== Os03g0737000 protein (Os03g0737000) in Oryza sativa [A0A0P0W2N6] ==

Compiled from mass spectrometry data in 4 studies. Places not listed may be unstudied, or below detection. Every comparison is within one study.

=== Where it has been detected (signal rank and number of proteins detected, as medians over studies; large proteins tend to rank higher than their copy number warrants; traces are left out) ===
- leaf; #650 of 7700 (4 studies, 240 to 2100)
- seed; #700 of 6000 (1 study)

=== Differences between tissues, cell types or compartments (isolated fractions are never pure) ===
- seed vs leaf — Oryza sativa — 2.2x lower (n=3)